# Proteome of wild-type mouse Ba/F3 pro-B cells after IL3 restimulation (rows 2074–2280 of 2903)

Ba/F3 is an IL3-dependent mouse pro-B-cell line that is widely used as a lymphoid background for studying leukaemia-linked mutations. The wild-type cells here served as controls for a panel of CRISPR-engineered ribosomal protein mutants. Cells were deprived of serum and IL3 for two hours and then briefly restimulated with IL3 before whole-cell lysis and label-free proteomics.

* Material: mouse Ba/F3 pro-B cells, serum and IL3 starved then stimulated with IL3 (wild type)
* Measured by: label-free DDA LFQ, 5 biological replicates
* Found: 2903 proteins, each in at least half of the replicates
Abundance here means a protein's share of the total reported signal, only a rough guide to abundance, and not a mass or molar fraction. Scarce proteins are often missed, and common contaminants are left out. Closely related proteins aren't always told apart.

| rank | symbol | name | abundance (ppm) |
| --- | --- | --- | --- |
| 2074 | Acyp1 | Acylphosphatase-1 | 37 |
| 2075 | Cert1 | Ceramide transfer protein | 37 |
| 2076 | Decr1 | 2,4-dienoyl-CoA reductase [(3E)-enoyl-CoA-producing], mitochondrial | 37 |
| 2077 | Fyb1 | FYN-binding protein 1 | 37 |
| 2078 | Wdr18 | WD repeat-containing protein 18 | 37 |
| 2079 | Atp2b1 | Plasma membrane calcium-transporting ATPase 1 | 37 |
| 2080 | Coasy | Bifunctional coenzyme A synthase | 37 |
| 2081 | Gapvd1 | GTPase-activating protein and VPS9 domain-containing protein 1 | 37 |
| 2082 | Timm8b | Mitochondrial import inner membrane translocase subunit Tim8 B | 37 |
| 2083 | Commd9 | COMM domain-containing protein 9 | 37 |
| 2084 | Sqstm1 | Sequestosome-1 | 37 |
| 2085 | Pold3 | DNA polymerase delta subunit 3 | 37 |
| 2086 | Exosc6 | Exosome complex component MTR3 | 37 |
| 2087 | Igbp1 | Immunoglobulin-binding protein 1 | 37 |
| 2088 | Dpm1 | Dolichol-phosphate mannosyltransferase subunit 1 | 37 |
| 2089 | Dcaf13 | DDB1- and CUL4-associated factor 13 | 37 |
| 2090 | Grsf1 | G-rich sequence factor 1 | 37 |
| 2091 | Ndufs5 | NADH dehydrogenase [ubiquinone] iron-sulfur protein 5 | 37 |
| 2092 | Gtf2e2 | General transcription factor IIE subunit 2 | 37 |
| 2093 | Safb2 | Scaffold attachment factor B2 | 37 |
| 2094 | Ccdc25 | Coiled-coil domain-containing protein 25 | 37 |
| 2095 | Fkbp15 | FK506-binding protein 15 | 37 |
| 2096 | Thyn1 | Thymocyte nuclear protein 1 | 37 |
| 2097 | Trmt1 | tRNA (guanine(26)-N(2))-dimethyltransferase | 37 |
| 2098 | Ssbp1 | Single-stranded DNA-binding protein, mitochondrial | 36 |
| 2099 | Gmip | GEM-interacting protein | 36 |
| 2100 | Atad2 | ATPase family AAA domain-containing protein 2 | 36 |
| 2101 | Morc2a | ATPase MORC2A | 36 |
| 2102 | Ncdn | Neurochondrin | 36 |
| 2103 | Pde12 | 2',5'-phosphodiesterase 12 | 36 |
| 2104 | Sec11a | Signal peptidase complex catalytic subunit SEC11A | 36 |
| 2105 | Lss | Lanosterol synthase | 36 |
| 2106 | Eny2 | Transcription and mRNA export factor ENY2 | 36 |
| 2107 | Rpf1 | Ribosome production factor 1 | 36 |
| 2108 | Phf6 | PHD finger protein 6 | 36 |
| 2109 | Ccdc12 | Coiled-coil domain-containing protein 12 | 36 |
| 2110 | Dhodh | Dihydroorotate dehydrogenase (quinone), mitochondrial | 36 |
| 2111 | Snf8 | Vacuolar-sorting protein SNF8 | 36 |
| 2112 | Senp3 | Sentrin-specific protease 3 | 36 |
| 2113 | Naf1 | H/ACA ribonucleoprotein complex non-core subunit NAF1 | 36 |
| 2114 | Ints4 | Integrator complex subunit 4 | 36 |
| 2115 | Gtf2e1 | General transcription factor IIE subunit 1 | 36 |
| 2116 | Erlin2 | Erlin-2 | 36 |
| 2117 | Rab35 | Ras-related protein Rab-35 | 36 |
| 2118 | Psmd9 | 26S proteasome non-ATPase regulatory subunit 9 | 36 |
| 2119 | Ampd2 | AMP deaminase 2 | 36 |
| 2120 | Prp4k | Serine/threonine-protein kinase PRP4 homolog | 36 |
| 2121 | Adam10 | Disintegrin and metalloproteinase domain-containing protein 10 | 35 |
| 2122 | Nop10 | H/ACA ribonucleoprotein complex subunit 3 | 35 |
| 2123 | Ptp4a2 | Protein tyrosine phosphatase type IVA 2 | 35 |
| 2124 | Cmtr1 | Cap-specific mRNA (nucleoside-2'-O-)-methyltransferase 1 | 35 |
| 2125 | Ncbp2 | Nuclear cap-binding protein subunit 2 | 35 |
| 2126 | Ttc4 | Tetratricopeptide repeat protein 4 | 35 |
| 2127 | Ccdc86 | Coiled-coil domain-containing protein 86 | 35 |
| 2128 | Osbp | Oxysterol-binding protein 1 | 35 |
| 2129 | Casp7 | Caspase-7 | 35 |
| 2130 | Prkar2a | cAMP-dependent protein kinase type II-alpha regulatory subunit | 35 |
| 2131 | Mff | Mitochondrial fission factor | 35 |
| 2132 | Lsg1 | Large subunit GTPase 1 homolog | 35 |
| 2133 | Ca13 | Carbonic anhydrase 13 | 35 |
| 2134 | Scaf8 | SR-related and CTD-associated factor 8 | 35 |
| 2135 | Wnk1 | Serine/threonine-protein kinase WNK1 | 35 |
| 2136 | Eif2d | Eukaryotic translation initiation factor 2D | 35 |
| 2137 | Mboat7 | Membrane-bound acylglycerophosphatidylinositol O-acyltransferase MBOAT7 | 35 |
| 2138 | Hm13 | Signal peptide peptidase | 35 |
| 2139 | Hpf1 | Histone PARylation factor 1 | 35 |
| 2140 | Polr1d | DNA-directed RNA polymerases I and III subunit RPAC2 | 35 |
| 2141 | H1-0 | Histone H1.0 | 35 |
| 2142 | Creld2 | Protein disulfide isomerase Creld2 | 35 |
| 2143 | Adprs | ADP-ribosylhydrolase ARH3 | 35 |
| 2144 | Ube2z | Ubiquitin-conjugating enzyme E2 Z | 34 |
| 2145 | Hibch | 3-hydroxyisobutyryl-CoA hydrolase, mitochondrial | 34 |
| 2146 | Pecam1 | Platelet endothelial cell adhesion molecule | 34 |
| 2147 | Mydgf | Myeloid-derived growth factor | 34 |
| 2148 | Sumo1 | Small ubiquitin-related modifier 1 | 34 |
| 2149 | Rbm4 | RNA-binding protein 4 | 34 |
| 2150 | Lsm4 | U6 snRNA-associated Sm-like protein LSm4 | 34 |
| 2151 | Commd8 | COMM domain-containing protein 8 | 34 |
| 2152 | Add3 | Gamma-adducin | 34 |
| 2153 | Clip1 | CAP-Gly domain-containing linker protein 1 | 34 |
| 2154 | Polr1b | DNA-directed RNA polymerase I subunit RPA2 | 34 |
| 2155 | Thada | tRNA (32-2'-O)-methyltransferase regulator THADA | 34 |
| 2156 | Gsdmd | Gasdermin-D | 34 |
| 2157 | Psmb10 | Proteasome subunit beta type-10 | 34 |
| 2158 | Ccdc43 | Coiled-coil domain-containing protein 43 | 34 |
| 2159 | Cisd1 | CDGSH iron-sulfur domain-containing protein 1 | 34 |
| 2160 | Sdhc | Succinate dehydrogenase cytochrome b560 subunit, mitochondrial | 34 |
| 2161 | Pi4ka | Phosphatidylinositol 4-kinase alpha | 34 |
| 2162 | Ddx10 | Probable ATP-dependent RNA helicase DDX10 | 33 |
| 2163 | Ndufs4 | NADH dehydrogenase [ubiquinone] iron-sulfur protein 4, mitochondrial | 33 |
| 2164 | Hikeshi | Protein Hikeshi | 33 |
| 2165 | Thoc3 | THO complex subunit 3 | 33 |
| 2166 | Them6 | Protein THEM6 | 33 |
| 2167 | P4ha1 | Prolyl 4-hydroxylase subunit alpha-1 | 33 |
| 2168 | Cers2 | Ceramide synthase 2 | 33 |
| 2169 | Mfap1b/Mfap1a | Microfibrillar-associated protein 1B | 33 |
| 2170 | Lsm1 | U6 snRNA-associated Sm-like protein LSm1 | 33 |
| 2171 | Kyat3 | Kynurenine--oxoglutarate transaminase 3 | 33 |
| 2172 | Ktn1 | Kinectin | 33 |
| 2173 | Ppil2 | RING-type E3 ubiquitin-protein ligase PPIL2 | 33 |
| 2174 | Mrpl49 | Large ribosomal subunit protein mL49 | 33 |
| 2175 | Stub1 | E3 ubiquitin-protein ligase CHIP | 33 |
| 2176 | Mrps2 | Small ribosomal subunit protein uS2m | 33 |
| 2177 | Iah1 | Isoamyl acetate-hydrolyzing esterase 1 homolog | 33 |
| 2178 | Dcun1d1 | DCN1-like protein 1 | 33 |
| 2179 | Srpra | Signal recognition particle receptor subunit alpha | 33 |
| 2180 | Aak1 | AP2-associated protein kinase 1 | 33 |
| 2181 | Bcap29 | B-cell receptor-associated protein 29 | 33 |
| 2182 | Gclc | Glutamate--cysteine ligase catalytic subunit | 33 |
| 2183 | Prorsd1 | Prolyl-tRNA synthetase associated domain-containing protein 1 | 33 |
| 2184 | Lgmn | Legumain | 33 |
| 2185 | Mrpl28 | Large ribosomal subunit protein bL28m | 33 |
| 2186 | Taco1 | Translational activator of cytochrome c oxidase 1 | 33 |
| 2187 | Hspa13 | Heat shock 70 kDa protein 13 | 33 |
| 2188 | Tacc3 | Transforming acidic coiled-coil-containing protein 3 | 32 |
| 2189 | Gmds | GDP-mannose 4,6 dehydratase | 32 |
| 2190 | Htra2 | Serine protease HTRA2, mitochondrial | 32 |
| 2191 | Ufl1 | E3 UFM1-protein ligase 1 | 32 |
| 2192 | Slc18a2 | Synaptic vesicular amine transporter | 32 |
| 2193 | Abi1 | Abl interactor 1 | 32 |
| 2194 | Xrcc6 | X-ray repair cross-complementing protein 6 | 32 |
| 2195 | Cast | Calpastatin | 32 |
| 2196 | Acot13 | Acyl-coenzyme A thioesterase 13 | 32 |
| 2197 | Pih1d1 | PIH1 domain-containing protein 1 | 32 |
| 2198 | Arl6ip5 | PRA1 family protein 3 | 32 |
| 2199 | Dbr1 | Lariat debranching enzyme | 32 |
| 2200 | Mrpl39 | Large ribosomal subunit protein mL39 | 32 |
| 2201 | Gnpnat1 | Glucosamine 6-phosphate N-acetyltransferase | 32 |
| 2202 | Spag7 | Sperm-associated antigen 7 | 32 |
| 2203 | Cyp11a1 | Cholesterol side-chain cleavage enzyme, mitochondrial | 32 |
| 2204 | Fam114a2 | Protein FAM114A2 | 32 |
| 2205 | Ddx51 | ATP-dependent RNA helicase DDX51 | 32 |
| 2206 | Ubxn4 | UBX domain-containing protein 4 | 32 |
| 2207 | Rbm5 | RNA-binding protein 5 | 32 |
| 2208 | Adi1 | Acireductone dioxygenase | 32 |
| 2209 | Atg4b | Cysteine protease ATG4B | 32 |
| 2210 | Sfxn3 | Sideroflexin-3 | 32 |
| 2211 | Plk1 | Serine/threonine-protein kinase PLK1 | 32 |
| 2212 | Gsk3b | Glycogen synthase kinase-3 beta | 32 |
| 2213 | Pcnp | PEST proteolytic signal-containing nuclear protein | 32 |
| 2214 | Eif2ak2 | Interferon-induced, double-stranded RNA-activated protein kinase | 32 |
| 2215 | Rab38 | Ras-related protein Rab-38 | 32 |
| 2216 | Yrdc | Threonylcarbamoyl-AMP synthase | 31 |
| 2217 | Nosip | Nitric oxide synthase-interacting protein | 31 |
| 2218 | Gdi1 | Rab GDP dissociation inhibitor alpha | 31 |
| 2219 | Aurkb | Aurora kinase B | 31 |
| 2220 | Nudt2 | Bis(5'-nucleosyl)-tetraphosphatase [asymmetrical] | 31 |
| 2221 | Armc10 | Armadillo repeat-containing protein 10 | 31 |
| 2222 | Srek1 | Splicing regulatory glutamine/lysine-rich protein 1 | 31 |
| 2223 | Rnaseh2c | Ribonuclease H2 subunit C | 31 |
| 2224 | Stt3b | Dolichyl-diphosphooligosaccharide--protein glycosyltransferase subunit STT3B | 31 |
| 2225 | Pus10 | tRNA pseudouridine synthase Pus10 | 31 |
| 2226 | Bri3bp | BRI3-binding protein | 31 |
| 2227 | Akr7a2 | Aflatoxin B1 aldehyde reductase member 2 | 31 |
| 2228 | Mrps34 | Small ribosomal subunit protein mS34 | 31 |
| 2229 | Mov10 | Putative helicase MOV-10 | 31 |
| 2230 | Emd | Emerin | 31 |
| 2231 | Apool | MICOS complex subunit Mic27 | 31 |
| 2232 | Minpp1 | Multiple inositol polyphosphate phosphatase 1 | 31 |
| 2233 | Scrn2 | Secernin-2 | 31 |
| 2234 | Nfs1 | Cysteine desulfurase | 31 |
| 2235 | Tsr2 | Pre-rRNA-processing protein TSR2 homolog | 31 |
| 2236 | Zfpm1 | Zinc finger protein ZFPM1 | 31 |
| 2237 | Plod3 | Multifunctional procollagen lysine hydroxylase and glycosyltransferase LH3 | 31 |
| 2238 | Prim1 | DNA primase small subunit | 31 |
| 2239 | Dapp1 | Dual adapter for phosphotyrosine and 3-phosphotyrosine and 3-phosphoinositide | 31 |
| 2240 | Ecd | Protein ecdysoneless homolog | 31 |
| 2241 | Babam1 | BRISC and BRCA1-A complex member 1 | 31 |
| 2242 | Os9 | Protein OS-9 | 30 |
| 2243 | Ubfd1 | Ubiquitin domain-containing protein UBFD1 | 30 |
| 2244 | Ncln | BOS complex subunit NCLN | 30 |
| 2245 | Txndc9 | Thioredoxin domain-containing protein 9 | 30 |
| 2246 | Golph3 | Golgi phosphoprotein 3 | 30 |
| 2247 | Tmem165 | Putative divalent cation/proton antiporter TMEM165 | 30 |
| 2248 | Eif4g3 | Eukaryotic translation initiation factor 4 gamma 3 | 30 |
| 2249 | Cd2ap | CD2-associated protein | 30 |
| 2250 | Cyp51a1 | Lanosterol 14-alpha demethylase | 30 |
| 2251 | Dok2 | Docking protein 2 | 30 |
| 2252 | Rock2 | Rho-associated protein kinase 2 | 30 |
| 2253 | Hax1 | HCLS1-associated protein X-1 | 30 |
| 2254 | Gnl1 | Guanine nucleotide-binding protein-like 1 | 30 |
| 2255 | Sipa1 | Signal-induced proliferation-associated protein 1 | 30 |
| 2256 | Noc3l | Nucleolar complex protein 3 homolog | 30 |
| 2257 | Msto1 | Protein misato homolog 1 | 30 |
| 2258 | Hbs1l | HBS1-like protein | 30 |
| 2259 | Lims1 | LIM and senescent cell antigen-like-containing domain protein 1 | 30 |
| 2260 | Hmgcl | Hydroxymethylglutaryl-CoA lyase, mitochondrial | 30 |
| 2261 | Ppm1f | Protein phosphatase 1F | 30 |
| 2262 | Cwc15 | Spliceosome-associated protein CWC15 homolog | 30 |
| 2263 | Smarcd1 | SWI/SNF-related matrix-associated actin-dependent regulator of chromatin subfamily D member 1 | 30 |
| 2264 | Afg3l2 | Mitochondrial inner membrane m-AAA protease component AFG3L2 | 30 |
| 2265 | Gsk3a | Glycogen synthase kinase-3 alpha | 30 |
| 2266 | Mavs | Mitochondrial antiviral-signaling protein | 30 |
| 2267 | Tap2 | Antigen peptide transporter 2 | 29 |
| 2268 | Mrpl38 | Large ribosomal subunit protein mL38 | 29 |
| 2269 | Cnot3 | CCR4-NOT transcription complex subunit 3 | 29 |
| 2270 | Cmss1 | Protein CMSS1 | 29 |
| 2271 | Mrpl15 | Large ribosomal subunit protein uL15m | 29 |
| 2272 | Cbl | E3 ubiquitin-protein ligase CBL | 29 |
| 2273 | Uqcrq | Cytochrome b-c1 complex subunit 8 | 29 |
| 2274 | Ndufa5 | NADH dehydrogenase [ubiquinone] 1 alpha subcomplex subunit 5 | 29 |
| 2275 | Ankrd28 | Serine/threonine-protein phosphatase 6 regulatory ankyrin repeat subunit A | 29 |
| 2276 | Cpsf7 | Cleavage and polyadenylation specificity factor subunit 7 | 29 |
| 2277 | Slc25a10 | Mitochondrial dicarboxylate carrier | 29 |
| 2278 | Mrpl19 | Large ribosomal subunit protein bL19m | 29 |
| 2279 | Tm9sf4 | Transmembrane 9 superfamily member 4 | 29 |
| 2280 | Nelfb | Negative elongation factor B | 29 |